Metaproteome of the bovine rumen microbial community in in vitro rumen fluid incubations [1-257 of 4127]

Bovine rumen fluid was incubated in vitro in the Hohenheim Gas Test with hay or barley as substrate, with or without microplastic particles of several polymer types, sizes and doses. This page pools all of these conditions. Microbial cells were pelleted and their proteins identified against a catalogue of genomes assembled from rumen metagenomes, so each entry belongs to one reconstructed microbial genome, not to the cow.

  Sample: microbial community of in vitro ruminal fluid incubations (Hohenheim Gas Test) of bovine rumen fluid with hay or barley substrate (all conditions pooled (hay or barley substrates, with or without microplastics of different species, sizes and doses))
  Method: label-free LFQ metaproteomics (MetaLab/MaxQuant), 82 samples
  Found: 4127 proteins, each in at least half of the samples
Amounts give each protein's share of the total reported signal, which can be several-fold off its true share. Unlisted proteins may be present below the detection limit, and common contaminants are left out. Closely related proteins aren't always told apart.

gene_or_accession	description	share (ppm)	detected_in
MGYG000295282_02248	Elongation factor Tu	22000	82/82
MGYG000292343_00702	hypothetical protein	12000	82/82
MGYG000292739_02328	Glyceraldehyde-3-phosphate dehydrogenase	12000	82/82
MGYG000293295_01518	hypothetical protein	9800	82/82
MGYG000295053_00916	Pyruvate:ferredoxin oxidoreductase	8300	82/82
MGYG000291404_02322	NAD(P)-specific glutamate dehydrogenase	6400	82/82
MGYG000290503_00480	Reverse rubrerythrin-1	6400	82/82
MGYG000290284_02141	Pyruvate, phosphate dikinase	5900	82/82
MGYG000292980_00390	Glyceraldehyde-3-phosphate dehydrogenase	5700	81/82
MGYG000294751_00690	Methylmalonyl-CoA mutase	5500	82/82
MGYG000291829_01364	Elongation factor Tu	5200	82/82
MGYG000295014_00668	Outer membrane protein 40	4700	82/82
MGYG000290772_00265	TonB-dependent receptor SusC	4700	82/82
MGYG000293102_01170	Elongation factor Tu	4500	82/82
MGYG000291299_00456	Phosphoenolpyruvate carboxykinase (ATP)	4500	82/82
MGYG000292930_01498	Outer membrane protein 40	4400	82/82
MGYG000290772_01020	Peptidoglycan-associated lipoprotein	4300	82/82
MGYG000294604_02156	DNA-directed RNA polymerase subunit beta	4200	82/82
MGYG000291043_02344	Glyceraldehyde-3-phosphate dehydrogenase	4000	82/82
MGYG000291427_02010	DNA-directed RNA polymerase subunit alpha	3900	82/82
MGYG000291483_00518	Glyceraldehyde-3-phosphate dehydrogenase	3900	82/82
MGYG000294857_00389	NAD-specific glutamate dehydrogenase	3800	82/82
MGYG000291449_01343	Glyceraldehyde-3-phosphate dehydrogenase	3700	82/82
MGYG000292343_02066	hypothetical protein	3600	82/82
MGYG000292922_01544	Methylmalonyl-CoA mutase	3600	80/82
MGYG000292662_00198	Elongation factor Tu	3500	82/82
MGYG000291678_00422	Elongation factor Tu	3400	82/82
MGYG000292501_01917	hypothetical protein	3400	82/82
MGYG000293842_01815	Glyceraldehyde-3-phosphate dehydrogenase	3100	82/82
MGYG000292665_02570	hypothetical protein	3100	82/82
MGYG000292008_00743	Glyceraldehyde-3-phosphate dehydrogenase	3100	82/82
MGYG000292876_01976	Glyceraldehyde-3-phosphate dehydrogenase	3000	82/82
MGYG000292930_01497	hypothetical protein	3000	82/82
MGYG000291305_02345	Pyruvate:ferredoxin oxidoreductase	2900	82/82
MGYG000293013_02493	DNA-directed RNA polymerase subunit beta	2800	82/82
MGYG000293842_00656	ATP synthase subunit beta	2800	82/82
MGYG000293760_00015	Pyruvate, phosphate dikinase	2800	82/82
MGYG000291932_01518	NAD-specific glutamate dehydrogenase	2700	82/82
MGYG000292571_01460	Pyruvate, phosphate dikinase	2600	79/82
MGYG000292108_00860	Phosphoglycerate kinase	2600	82/82
MGYG000292820_00245	Glyceraldehyde-3-phosphate dehydrogenase	2600	82/82
MGYG000292714_03009	30S ribosomal protein S12	2600	82/82
MGYG000292386_00057	TonB-dependent receptor SusC	2600	82/82
MGYG000292712_02432	hypothetical protein	2500	81/82
MGYG000290846_00892	Fructose-bisphosphate aldolase	2400	82/82
MGYG000293002_01036	50S ribosomal protein L7/L12	2400	82/82
MGYG000291622_02616	50S ribosomal protein L1	2400	82/82
MGYG000295325_02405	Elongation factor G	2400	82/82
MGYG000291685_01490	Glyceraldehyde-3-phosphate dehydrogenase	2400	82/82
MGYG000294344_01939	Fructose-bisphosphate aldolase	2300	80/82
MGYG000291461_00214	Oligosaccharides import ATP-binding protein MsmX	2300	82/82
MGYG000293785_00728	Phosphoglucomutase	2300	82/82
MGYG000290472_00284	hypothetical protein	2200	82/82
MGYG000290772_00267	hypothetical protein	2100	81/82
MGYG000290562_01020	Triosephosphate isomerase	2100	82/82
MGYG000294583_01568	TonB-dependent receptor SusC	2100	82/82
MGYG000290283_02174	Pyruvate:ferredoxin oxidoreductase	2100	81/82
MGYG000292100_01854	30S ribosomal protein S1	2000	82/82
MGYG000290124_00657	Outer membrane protein 40	1900	82/82
MGYG000291685_00025	30S ribosomal protein S2	1900	82/82
MGYG000292904_02556	Oligosaccharides import ATP-binding protein MsmX	1900	82/82
MGYG000292071_01179	TonB-dependent receptor P3	1900	82/82
MGYG000291948_01538	Succinyl-CoA:coenzyme A transferase	1800	82/82
MGYG000292922_01854	hypothetical protein	1800	81/82
MGYG000290097_01499	Elongation factor Tu	1800	82/82
MGYG000291154_02027	hypothetical protein	1800	82/82
MGYG000291518_00719	Elongation factor Tu	1800	81/82
MGYG000295014_02555	hypothetical protein	1800	82/82
MGYG000290340_00963	hypothetical protein	1800	81/82
MGYG000294143_03040	Enolase	1800	53/82
MGYG000292367_01788	Pyruvate, phosphate dikinase	1700	80/82
MGYG000295531_02383	Glyceraldehyde-3-phosphate dehydrogenase	1700	82/82
MGYG000293349_01093	Transketolase	1700	82/82
MGYG000294681_01706	hypothetical protein	1700	82/82
MGYG000293785_00398	Glycogen biosynthesis protein GlgD	1600	82/82
MGYG000291583_00122	TonB-dependent receptor P3	1600	82/82
MGYG000290595_00502	hypothetical protein	1600	82/82
MGYG000292164_01262	30S ribosomal protein S13	1600	81/82
MGYG000293842_01441	Fructose-bisphosphate aldolase	1600	82/82
MGYG000292588_00681	Reverse rubrerythrin-1	1600	82/82
MGYG000293822_00800	hypothetical protein	1600	82/82
MGYG000293024_02114	hypothetical protein	1600	82/82
MGYG000291689_01008	hypothetical protein	1600	80/82
MGYG000292912_01815	Phosphoenolpyruvate-protein phosphotransferase	1500	77/82
MGYG000293081_00621	2,3-bisphosphoglycerate-dependent phosphoglycerate mutase	1500	82/82
MGYG000294137_01003	Glyceraldehyde-3-phosphate dehydrogenase	1500	82/82
MGYG000294505_00888	Phosphoglycerate kinase	1500	82/82
MGYG000292197_03043	D-lactate dehydrogenase	1500	82/82
MGYG000292197_01585	60 kDa chaperonin 2	1500	79/82
MGYG000294388_00211	30S ribosomal protein S7	1500	82/82
MGYG000292922_01541	Propionyl-CoA carboxylase beta chain	1500	81/82
MGYG000293663_02643	50S ribosomal protein L5	1500	81/82
MGYG000291685_00028	Polyribonucleotide nucleotidyltransferase	1500	82/82
MGYG000292680_01507	hypothetical protein	1500	82/82
MGYG000294201_01325	Elongation factor Tu	1500	82/82
MGYG000291227_00461	Chaperone protein DnaK	1400	82/82
MGYG000291521_01537	Ketol-acid reductoisomerase (NAD(+))	1400	82/82
MGYG000294256_01212	hypothetical protein	1400	82/82
MGYG000295193_01502	Reverse rubrerythrin-1	1400	82/82
MGYG000295325_00637	hypothetical protein	1400	82/82
MGYG000294999_00857	NAD-specific glutamate dehydrogenase	1400	81/82
MGYG000293252_00687	Glyceraldehyde-3-phosphate dehydrogenase	1400	82/82
MGYG000292930_01319	hypothetical protein	1400	82/82
MGYG000290476_01553	hypothetical protein	1400	82/82
MGYG000292008_01392	Oligosaccharides import ATP-binding protein MsmX	1400	82/82
MGYG000291731_00076	30S ribosomal protein S19	1300	80/82
MGYG000293785_00561	Fructose-bisphosphate aldolase	1300	82/82
MGYG000291375_01444	30S ribosomal protein S2	1300	82/82
MGYG000292930_01833	60 kDa chaperonin	1300	82/82
MGYG000292008_00645	Elongation factor Tu	1300	82/82
MGYG000293199_02162	50S ribosomal protein L6	1300	82/82
MGYG000293252_00360	Triosephosphate isomerase	1300	82/82
MGYG000293103_00940	hypothetical protein	1300	82/82
MGYG000290322_00537	50S ribosomal protein L3	1300	82/82
MGYG000295577_00812	Outer membrane protein A	1300	82/82
MGYG000292704_00536	Outer membrane protein 40	1300	82/82
MGYG000292008_00508	hypothetical protein	1300	45/82
MGYG000295577_00915	TonB-dependent receptor SusC	1300	82/82
MGYG000292100_02025	TonB-dependent receptor SusC	1300	82/82
MGYG000290449_01925	L-arabinose isomerase	1300	82/82
MGYG000292876_02530	ATP synthase subunit alpha	1300	82/82
MGYG000291285_02008	50S ribosomal protein L14	1200	82/82
MGYG000291563_01393	hypothetical protein	1200	82/82
MGYG000291822_01151	hypothetical protein	1200	82/82
MGYG000294694_00858	Tol-Pal system protein TolR	1200	82/82
MGYG000293988_01018	hypothetical protein	1200	81/82
MGYG000290632_01733	Glycerol kinase	1200	82/82
MGYG000295014_00989	Pyrophosphate--fructose 6-phosphate 1-phosphotransferase	1200	81/82
MGYG000292984_00780	hypothetical protein	1200	82/82
MGYG000292555_01532	Fructose-bisphosphate aldolase	1200	79/82
MGYG000291119_01169	30S ribosomal protein S10	1200	79/82
MGYG000290400_00134	Tol-Pal system protein TolQ	1200	82/82
MGYG000291824_00991	Methylmalonyl-CoA mutase large subunit	1200	81/82
MGYG000290103_00994	Flagellar filament 33 kDa core protein	1200	82/82
MGYG000295114_00810	hypothetical protein	1200	82/82
MGYG000292071_01178	hypothetical protein	1200	80/82
MGYG000292510_01888	ATP synthase subunit beta, sodium ion specific	1200	82/82
MGYG000292912_01492	HPr-like protein Crh	1200	82/82
MGYG000292665_02418	hypothetical protein	1200	82/82
MGYG000290654_02100	Phosphoenolpyruvate carboxykinase (ATP)	1200	81/82
MGYG000294410_01061	Glyceraldehyde-3-phosphate dehydrogenase A	1100	82/82
MGYG000295517_01094	TonB-dependent receptor SusC	1100	80/82
MGYG000291085_01229	Major outer membrane lipoprotein Lpp 1	1100	76/82
MGYG000290593_00585	hypothetical protein	1100	75/82
MGYG000293725_00346	PTS system mannose-specific EIIAB component	1100	76/82
MGYG000292305_01036	NAD(P)-specific glutamate dehydrogenase	1100	82/82
MGYG000291477_01417	hypothetical protein	1100	80/82
MGYG000292984_01133	Pyruvate:ferredoxin oxidoreductase	1100	81/82
MGYG000291875_00239	Elongation factor Tu	1100	82/82
MGYG000294875_01057	30S ribosomal protein S9	1100	79/82
MGYG000294679_02356	50S ribosomal protein L7/L12	1100	82/82
MGYG000293842_01453	DNA-binding protein HU	1100	76/82
MGYG000292686_02370	TonB-dependent receptor P3	1100	76/82
MGYG000294943_01907	hypothetical protein	1100	81/82
MGYG000292272_02110	Oligosaccharides import ATP-binding protein MsmX	1100	82/82
MGYG000292689_01482	Elongation factor Tu	1100	81/82
MGYG000291691_00542	hypothetical protein	1100	82/82
MGYG000291494_01264	Phosphoglucomutase	1100	81/82
MGYG000295517_00027	Protein translocase subunit SecD	1100	82/82
MGYG000293734_01000	Flagellin D	1100	82/82
MGYG000292242_00674	TonB-dependent receptor P39	1100	82/82
MGYG000292184_02210	hypothetical protein	1100	81/82
MGYG000292008_00640	DNA-directed RNA polymerase subunit beta	1100	81/82
MGYG000291820_02659	50S ribosomal protein L11	1100	82/82
MGYG000294565_02702	Acetyl-coenzyme A carboxylase carboxyl transferase subunit beta, chloroplastic	1100	82/82
MGYG000294920_01021	Outer membrane protein 40	1100	82/82
MGYG000292689_01380	TonB-dependent receptor SusC	1000	82/82
MGYG000292331_00665	Ketol-acid reductoisomerase (NAD(+))	1000	82/82
MGYG000292383_00786	NADP-specific glutamate dehydrogenase	1000	82/82
MGYG000293803_01538	hypothetical protein	1000	75/82
MGYG000295517_01535	TonB-dependent receptor P3	1000	74/82
MGYG000294711_00043	Phosphoserine aminotransferase	1000	82/82
MGYG000293785_00046	PTS system mannose-specific EIID component	1000	82/82
MGYG000294060_01196	Reverse rubrerythrin-1	1000	82/82
MGYG000292008_01514	Formate acetyltransferase	1000	82/82
MGYG000293646_01069	3-hydroxybutyryl-CoA dehydrogenase	1000	82/82
MGYG000293580_02124	Elongation factor G	1000	82/82
MGYG000291206_00405	Protein FixB	1000	82/82
MGYG000294200_01188	hypothetical protein	1000	81/82
MGYG000294333_01652	Fructose-bisphosphate aldolase	1000	82/82
MGYG000291461_01296	Enolase	1000	81/82
MGYG000293924_01766	Glyceraldehyde-3-phosphate dehydrogenase A	1000	81/82
MGYG000294185_02439	Pyruvate, phosphate dikinase	970	79/82
MGYG000293625_00655	Elongation factor Tu	970	82/82
MGYG000292872_02823	DNA-binding protein HU-beta	970	75/82
MGYG000295014_00669	hypothetical protein	970	82/82
MGYG000290772_00910	Outer membrane protein 41	960	82/82
MGYG000293760_01557	Pyruvate:ferredoxin oxidoreductase	960	81/82
MGYG000290578_01325	Carbamoyl-phosphate synthase large chain	960	82/82
MGYG000295014_01954	Pyruvate, phosphate dikinase	960	82/82
MGYG000292501_00331	Fumarate reductase flavoprotein subunit	950	80/82
MGYG000291574_02434	Pyruvate:ferredoxin oxidoreductase	940	78/82
MGYG000290040_00621	Propionyl-CoA carboxylase beta chain	930	82/82
MGYG000295324_01018	5-dehydro-2-deoxygluconokinase	930	82/82
MGYG000293452_02203	NAD-specific glutamate dehydrogenase	920	71/82
MGYG000293013_02728	Protein QmcA	920	82/82
MGYG000292164_02309	Outer membrane protein 40	920	82/82
MGYG000290092_01165	Threonine--tRNA ligase	920	78/82
MGYG000290789_01629	30S ribosomal protein S4	920	80/82
MGYG000292727_01560	Elongation factor Tu	920	81/82
MGYG000292069_00697	Pyruvate:ferredoxin oxidoreductase	920	81/82
MGYG000292876_01978	Triosephosphate isomerase	920	80/82
MGYG000294145_01353	Oxaloacetate decarboxylase alpha chain	910	82/82
MGYG000292930_02097	Glycogen phosphorylase	910	82/82
MGYG000290051_00782	50S ribosomal protein L16	910	81/82
MGYG000295258_02383	hypothetical protein	880	82/82
MGYG000290285_02192	Pyruvate:ferredoxin oxidoreductase	880	81/82
MGYG000292386_00963	TonB-dependent receptor P3	880	82/82
MGYG000295273_03120	Peptidoglycan-associated lipoprotein	880	82/82
MGYG000291089_00972	TonB-dependent receptor SusC	880	82/82
MGYG000290113_00781	hypothetical protein	880	81/82
MGYG000292008_01823	Acyl-CoA dehydrogenase, short-chain specific	870	82/82
MGYG000294417_02377	30S ribosomal protein S3	870	82/82
MGYG000291691_00953	Multiple sugar-binding periplasmic receptor ChvE	860	82/82
MGYG000295517_01588	Tol-Pal system protein TolQ	860	82/82
MGYG000292930_01446	hypothetical protein	850	82/82
MGYG000290772_00303	Galactokinase	850	82/82
MGYG000290772_02192	hypothetical protein	850	75/82
MGYG000294167_01820	Peptidoglycan-associated lipoprotein	840	79/82
MGYG000293625_01824	hypothetical protein	840	75/82
MGYG000291461_01575	50S ribosomal protein L7/L12	840	79/82
MGYG000295317_00785	Outer membrane protein 41	840	82/82
MGYG000290789_01804	50S ribosomal protein L7/L12	830	79/82
MGYG000292407_01869	Response regulator MprA	830	80/82
MGYG000294500_01552	Pyruvate, phosphate dikinase	830	77/82
MGYG000294813_01663	hypothetical protein	830	82/82
MGYG000293855_00696	hypothetical protein	820	82/82
MGYG000293958_02169	Fumarate reductase flavoprotein subunit	810	72/82
MGYG000290157_00595	Tol-Pal system protein TolQ	810	79/82
MGYG000291797_01125	hypothetical protein	810	82/82
MGYG000291691_01942	hypothetical protein	800	76/82
MGYG000290830_02390	hypothetical protein	800	82/82
MGYG000295541_00914	Tryptophan synthase beta chain	800	81/82
MGYG000292589_00780	hypothetical protein	790	79/82
MGYG000295450_01785	30S ribosomal protein S12	790	72/82
MGYG000293960_00287	Elongation factor Ts, mitochondrial	780	82/82
MGYG000292930_00007	TonB-dependent receptor SusC	780	82/82
MGYG000295214_00633	hypothetical protein	780	82/82
MGYG000294743_00504	Proline--tRNA ligase	780	82/82
MGYG000290772_01703	Tol-Pal system protein TolQ	780	78/82
MGYG000292942_01498	hypothetical protein	780	76/82
MGYG000290283_00197	Phosphoenolpyruvate carboxykinase (ATP)	770	81/82
MGYG000292501_00572	DNA-directed RNA polymerase subunit beta	760	82/82
MGYG000295297_02236	Phosphoglycerate kinase	760	78/82
MGYG000292588_01265	Formate acetyltransferase	760	72/82
MGYG000290257_01157	Phosphoglycerate kinase	750	82/82
MGYG000291999_01586	Outer membrane protein 40	750	79/82
MGYG000291553_02090	NAD(P)-specific glutamate dehydrogenase	740	76/82
MGYG000292753_01178	Glucose-1-phosphate adenylyltransferase	740	77/82
MGYG000291559_01622	hypothetical protein	730	49/82
MGYG000292332_02093	hypothetical protein	730	77/82
MGYG000293396_02320	Pyruvate:ferredoxin oxidoreductase	730	80/82
MGYG000293666_00519	Oligosaccharides import ATP-binding protein MsmX	730	76/82
MGYG000290033_01689	Pyruvate, phosphate dikinase	730	79/82
MGYG000292388_00639	Maltose/maltodextrin-binding protein	730	41/82
MGYG000290476_01549	hypothetical protein	730	76/82
MGYG000290124_01437	TonB-dependent receptor SusC	720	82/82

The most abundant entries are core bacterial housekeeping and fermentation proteins: elongation factor Tu, glyceraldehyde-3-phosphate dehydrogenase, pyruvate:ferredoxin oxidoreductase, pyruvate phosphate dikinase, and methylmalonyl-CoA mutase of the succinate-to-propionate route. SusC TonB-dependent receptors and outer membrane proteins point to the polysaccharide-utilisation machinery of Bacteroidetes, which are prominent in the rumen. The same protein name recurs many times because conserved enzymes are assigned separately to each microbial genome, and many abundant entries are annotated only as hypothetical proteins. Values are each protein's share of total intensity, not absolute amounts, and each sample pooled the cell pellets of triplicate incubations.